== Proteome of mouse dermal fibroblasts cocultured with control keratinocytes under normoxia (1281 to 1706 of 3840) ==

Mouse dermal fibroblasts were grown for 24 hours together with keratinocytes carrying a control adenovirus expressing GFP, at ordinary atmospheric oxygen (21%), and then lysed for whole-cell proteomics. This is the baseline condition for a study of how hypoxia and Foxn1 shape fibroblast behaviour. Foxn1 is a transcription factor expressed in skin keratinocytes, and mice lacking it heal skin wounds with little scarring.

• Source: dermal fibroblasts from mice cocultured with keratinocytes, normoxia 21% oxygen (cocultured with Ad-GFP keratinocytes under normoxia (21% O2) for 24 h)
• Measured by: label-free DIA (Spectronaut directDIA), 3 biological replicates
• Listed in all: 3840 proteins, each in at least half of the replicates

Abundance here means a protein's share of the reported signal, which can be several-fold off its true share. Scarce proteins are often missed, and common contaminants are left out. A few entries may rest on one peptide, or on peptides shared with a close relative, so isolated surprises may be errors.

Ttll12: 110 ppm; Nradd: 110 ppm; Prkar1a: 110 ppm; Tubal3: 110 ppm; Uqcrq: 110 ppm; Faf2: 110 ppm; Tmx1: 110 ppm; Tecr: 110 ppm; FAM120A: 110 ppm; Magoh: 110 ppm; Selenof: 110 ppm; Zbtb17: 110 ppm; Tspo: 110 ppm; Antxr1: 110 ppm; Grem1: 110 ppm; Exoc2: 110 ppm; Emc1: 110 ppm; Bin1: 110 ppm; Farp1: 110 ppm; Cept1: 110 ppm; Rps27: 110 ppm.
Lgals9: 110 ppm; Tes: 110 ppm; Ugt1a6: 110 ppm; Arf6: 110 ppm; Slc25a12: 110 ppm; Cryab: 110 ppm; Gdi1: 110 ppm; Camk2g: 110 ppm; Pabpn1: 110 ppm; Mprip: 110 ppm; Tpbg: 110 ppm; Itga1: 110 ppm; Lsm6: 110 ppm; Cog3: 110 ppm; Arl3: 110 ppm; Fndc3b: 110 ppm; Ykt6: 110 ppm; Scfd1: 110 ppm; Rbm8a: 110 ppm; Aifm1: 110 ppm; Sorbs1: 110 ppm.
Apeh: 110 ppm; Slit3: 110 ppm; Ddx21: 110 ppm; Fzd2: 110 ppm; Rab8a: 110 ppm; Csnk2a1: 110 ppm; Man2a1: 110 ppm; Tial1: 110 ppm; Eif1ax: 110 ppm; Ttn: 100 ppm; Eif3j1: 100 ppm; Tmem97: 100 ppm; Pura: 100 ppm; Arhgdib: 100 ppm; Stx12: 100 ppm; Dek: 100 ppm; Bzw2: 100 ppm; Atp2b4: 100 ppm; Gclm: 100 ppm; Pgm3: 100 ppm; Tmem176b: 100 ppm.
Srsf5: 100 ppm; Luc7l: 100 ppm; Dynll2: 100 ppm; Ndufa7: 100 ppm; Anxa11: 100 ppm; Gpnmb: 100 ppm; Puf60: 100 ppm; Ppp5c: 100 ppm; Cotl1: 100 ppm; Sec63: 100 ppm; Cops3: 100 ppm; Srp54: 100 ppm; Tmem14c: 100 ppm; Arpc5l: 100 ppm; Acbd3: 100 ppm; Cisd2: 100 ppm; Lsm4: 100 ppm; Atp6v1h: 100 ppm; C1qbp: 100 ppm; Gmppa: 100 ppm; Numa1: 100 ppm.
Ap3b1: 100 ppm; Ndufs7: 100 ppm; Tns3: 100 ppm; Pdlim2: 100 ppm; Ube2v1: 100 ppm; Stom: 100 ppm; Mia3: 100 ppm; Dlg1: 100 ppm; Tax1bp3: 100 ppm; Nsun2: 100 ppm; Nrbp1: 100 ppm; Myef2: 100 ppm; Lnpep: 100 ppm; Hcfc1: 100 ppm; Rap1a: 100 ppm; Sfxn1: 100 ppm; Stoml2: 100 ppm; Ppil1: 100 ppm; Snrpc: 100 ppm; Plaa: 100 ppm; Ufd1: 100 ppm.
Ccdc80: 100 ppm; Elovl1: 100 ppm; Adpgk: 100 ppm; Myg1: 100 ppm; Tubb3: 100 ppm; Mogs: 99 ppm; Ndufv2: 99 ppm; Pitrm1: 98 ppm; Srrt: 98 ppm; Apool: 98 ppm; Col4a2: 98 ppm; Flot2: 98 ppm; Ndufa12: 98 ppm; Ndufa2: 98 ppm; Tspan6: 97 ppm; Erh: 97 ppm; Postn: 97 ppm; RTRAF: 97 ppm; Lbr: 97 ppm; Fkbp7: 97 ppm; Ndufs3: 97 ppm.
Eftud2: 96 ppm; Sf3a1: 96 ppm; Rbpms: 96 ppm; Phf5a: 96 ppm; Adsl: 96 ppm; Abcf1: 96 ppm; Hdgfl2: 96 ppm; Tspan31: 96 ppm; Fstl1: 96 ppm; Ptbp3: 96 ppm; Rbms3: 96 ppm; Nherf1: 96 ppm; Thrap3: 96 ppm; Bcat2: 95 ppm; Snrnp200: 95 ppm; Map4k3: 95 ppm; Sbds: 95 ppm; Chtop: 95 ppm; Slc7a6: 95 ppm; Nexn: 95 ppm; Cers2: 95 ppm.
Sh3glb1: 94 ppm; Snx18: 94 ppm; Smarca5: 94 ppm; Icam1: 94 ppm; Ddx19a: 94 ppm; Oxsr1: 94 ppm; Arfgap3: 94 ppm; Slc30a7: 94 ppm; Scarb2: 94 ppm; Kdelr1: 94 ppm; Sigmar1: 94 ppm; Rab31: 93 ppm; Slc39a7: 93 ppm; Rbbp7: 93 ppm; Cops5: 93 ppm; Farsa: 93 ppm; Lmf2: 93 ppm; Tram1: 93 ppm; Aldh3a2: 93 ppm; Serpina3f: 93 ppm; Yipf5: 93 ppm.
Cope: 92 ppm; Sra1: 92 ppm; Psmg2: 92 ppm; Idh3g: 92 ppm; Carhsp1: 92 ppm; Tbcb: 92 ppm; Ivd: 92 ppm; Sdc1: 92 ppm; Ttc28: 92 ppm; Thop1: 91 ppm; Fam3c: 91 ppm; Srp9: 91 ppm; Selenok: 91 ppm; Lsm8: 91 ppm; Tmed3: 91 ppm; Acadm: 91 ppm; Chordc1: 90 ppm; Ecm1: 90 ppm; Eny2: 90 ppm; Kpna3: 90 ppm; S100a13: 90 ppm.
Eea1: 90 ppm; Naga: 90 ppm; Rcc1: 89 ppm; Rcn2: 89 ppm; Gsr: 89 ppm; Cdh11: 89 ppm; Usp9x: 89 ppm; Fam98a: 89 ppm; Yif1b: 89 ppm; Egfr: 89 ppm; Son: 89 ppm; Pycr2: 89 ppm; Luc7l2: 89 ppm; Nckap1: 89 ppm; Sgta: 89 ppm; Nhp2: 89 ppm; Hspb8: 89 ppm; Grem2: 88 ppm; Hmga2: 88 ppm; Tmem214: 88 ppm; Chmp3: 88 ppm.
Ube2z: 88 ppm; Ap1m1: 88 ppm; Clptm1: 88 ppm; Skp1: 88 ppm; Xrn2: 88 ppm; Bag6: 88 ppm; Apbb1ip: 88 ppm; Mylk: 87 ppm; Acp2: 87 ppm; Gpm6b: 87 ppm; Snx6: 87 ppm; Inf2: 87 ppm; Znf207: 87 ppm; P3h4: 87 ppm; Ric8a: 87 ppm; Ccdc47: 86 ppm; Dkc1: 86 ppm; Tm9sf4: 86 ppm; Mtx1: 86 ppm; Acaa1a: 86 ppm; Rraga: 86 ppm.
Pdxk: 86 ppm; Ethe1: 86 ppm; Prrc2c: 86 ppm; Lrrfip1: 86 ppm; Ptrh2: 86 ppm; Ncaph: 86 ppm; Top1: 85 ppm; Scamp3: 85 ppm; Cops4: 85 ppm; Rab11b: 85 ppm; Metap2: 85 ppm; Nagk: 85 ppm; Lypla1: 85 ppm; Elp3: 85 ppm; Pfdn2: 85 ppm; Loxl2: 85 ppm; Cyp20a1: 85 ppm; Nup85: 85 ppm; Umps: 85 ppm; Necap2: 85 ppm; Uba6: 85 ppm.
Pfas: 85 ppm; Myo1d: 85 ppm; Mt2: 84 ppm; Naxe: 84 ppm; Gsdmd: 84 ppm; Mtatp8: 84 ppm; Aldh7a1: 84 ppm; Cdk1: 84 ppm; Pepd: 84 ppm; Bmp1: 84 ppm; Sf3a3: 84 ppm; Urod: 83 ppm; Gnpnat1: 83 ppm; Irgm1: 83 ppm; Snx4: 83 ppm; Ppm1g: 83 ppm; Ufc1: 83 ppm; Efhd2: 83 ppm; Dhrs4: 83 ppm; Gmps: 83 ppm; Rpl22l1: 83 ppm.
Abhd4: 83 ppm; Jpt2: 83 ppm; Wls: 82 ppm; Rftn1: 82 ppm; Sun2: 82 ppm; Nae1: 82 ppm; Fads3: 82 ppm; Ndufa6: 82 ppm; Lamtor2: 82 ppm; Pacsin2: 82 ppm; Hexa: 82 ppm; Chmp5: 82 ppm; Itgb5: 82 ppm; Rabac1: 82 ppm; Timm13: 82 ppm; Cpox: 81 ppm; Ppid: 81 ppm; Stmn1: 81 ppm; Cab39: 81 ppm; Skic8: 81 ppm; Ap3s1: 81 ppm.
Arpin: 81 ppm; Atxn2l: 81 ppm; Tbl2: 80 ppm; Vps26b: 80 ppm; Ranbp3: 80 ppm; Sec23b: 80 ppm; Arsa: 80 ppm; Slc25a11: 80 ppm; Tpr: 80 ppm; Plk4: 80 ppm; Smap1: 80 ppm; Ano6: 80 ppm; Ralb: 80 ppm; Dsp: 80 ppm; Wdfy1: 80 ppm; Trip6: 80 ppm; Qki: 80 ppm; Agps: 79 ppm; Capn1: 79 ppm; Dclk1: 79 ppm; Cyfip1: 79 ppm.
Limd2: 79 ppm; Hibadh: 79 ppm; Cnot1: 79 ppm; Ranbp2: 79 ppm; Golt1b: 79 ppm; Smu1: 78 ppm; Nasp: 78 ppm; Xdh: 78 ppm; Grb2: 78 ppm; Etfdh: 78 ppm; Denr: 78 ppm; Trnt1: 78 ppm; Casp1: 78 ppm; Lpl: 78 ppm; Mbnl1: 78 ppm; Ap1g1: 78 ppm; Slmap: 78 ppm; Abi1: 78 ppm; Carm1: 78 ppm; Grhpr: 78 ppm; Htatip2: 77 ppm.
Sdhd: 77 ppm; Ap3d1: 77 ppm; Arhgef1: 77 ppm; Serf1/Serf2: 76 ppm; Lpar1: 76 ppm; Pawr: 76 ppm; Jpt1: 76 ppm; Pcolce: 76 ppm; Chd4: 76 ppm; Smarcc2: 76 ppm; Uba3: 76 ppm; Emc8: 76 ppm; Gss: 76 ppm; Supt16h: 76 ppm; Maob: 76 ppm; Mcm4: 76 ppm; Hnrnpul1: 76 ppm; Eif5b: 75 ppm; Cybc1: 75 ppm; Gys1: 75 ppm; Sh3pxd2b: 75 ppm.
Hgs: 75 ppm; Ppme1: 75 ppm; Gfpt1: 75 ppm; Arfgap1: 75 ppm; Ube2h: 75 ppm; Acin1: 75 ppm; Rpl37: 75 ppm; Purb: 75 ppm; Naa50: 75 ppm; Copz2: 75 ppm; Cops6: 74 ppm; U2surp: 74 ppm; Hectd1: 74 ppm; Bag2: 74 ppm; Dynlrb1: 74 ppm; Gtf3c5: 74 ppm; Map6: 74 ppm; Sidt2: 74 ppm; Stat1: 74 ppm; Hexb: 74 ppm; Tmem176a: 74 ppm.
Cul3: 74 ppm; Snap23: 74 ppm; Cul1: 73 ppm; Cyb5b: 73 ppm; Kpna2: 73 ppm; Krtcap2: 73 ppm; Drg1: 73 ppm; Dcps: 73 ppm; Mob1a: 73 ppm; Ppp1r11: 73 ppm; Lrpprc: 73 ppm; Rap2c: 73 ppm; Pfn2: 73 ppm; Ddrgk1: 72 ppm; Ndufb3: 72 ppm; Fam168a: 72 ppm; Alad: 72 ppm; Mical2: 72 ppm; Ech1: 72 ppm; Dhx29: 72 ppm; Emc3: 72 ppm.
Mat2b: 72 ppm; Atp13a1: 72 ppm; Ipo9: 72 ppm; Actl6a: 71 ppm; Atxn10: 71 ppm; Sccpdh: 71 ppm; Gusb: 71 ppm; Ide: 71 ppm; Hnrnpll: 71 ppm; Xpot: 71 ppm; Isg15: 71 ppm; Rsl1d1: 71 ppm; Ppih: 71 ppm; Ssu72: 71 ppm; Atp6v1g1: 71 ppm; Micall2: 71 ppm; Serpinf1: 70 ppm; Tmbim1: 70 ppm; Emilin1: 70 ppm; Cisd1: 70 ppm; Cds2: 70 ppm.
Mical1: 70 ppm; Mcm5: 70 ppm; Magt1: 70 ppm; Gar1: 70 ppm; Erap1: 70 ppm; Ndufa1: 70 ppm.